**PF3D7_0822500 Dynein axonemal light chain 1, Plasmodium falciparum**

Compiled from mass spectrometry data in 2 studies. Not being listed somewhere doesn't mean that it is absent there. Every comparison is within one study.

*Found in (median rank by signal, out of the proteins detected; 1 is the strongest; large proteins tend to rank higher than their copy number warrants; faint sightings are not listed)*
stage V gametocytes; #300 of 2300 (1 study)
cultured cells; #1100 of 4100 (1 study)

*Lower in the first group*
Plasmodium falciparum parasites in cultured human red blood cells, whole cell lysate | GID2 knockout vs wild type | 2.1x (n=5)
Plasmodium falciparum gametocytes in cultured human red blood cells | GD1 knockout vs wild type, day 5 | 3.2x (n=5)
Plasmodium falciparum IGP2 gametocytes in cultured human red blood cells | DPL deletion vs wild type, day 6 | 4.6x (n=4)
Plasmodium falciparum IGP2 gametocytes in cultured human red blood cells | DPL deletion vs wild type, day 9 | 6.5x (n=4)
Plasmodium falciparum IGP2 gametocytes in cultured human red blood cells | DPL deletion vs wild type, day 12 | 7.2x (n=4)